**glpD (Aerobic glycerol-3-phosphate dehydrogenase (Partial)) in Yersinia pestis [Q0WA80]**

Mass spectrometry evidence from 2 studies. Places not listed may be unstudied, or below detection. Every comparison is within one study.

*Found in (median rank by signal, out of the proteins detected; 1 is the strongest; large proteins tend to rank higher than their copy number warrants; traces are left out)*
  flea proventriculus (Yersinia pestis with Xenopsylla cheopis) | #150 of 1300 (1 study)
  cultured cells | #740 of 1600 (1 study)

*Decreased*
  hdfR deletion vs wild type, grown at 37 °C [Yersinia pestis KIM10+ grown in LB broth at 37 °C to mid-exponential phase]: 1.6-fold (n=5)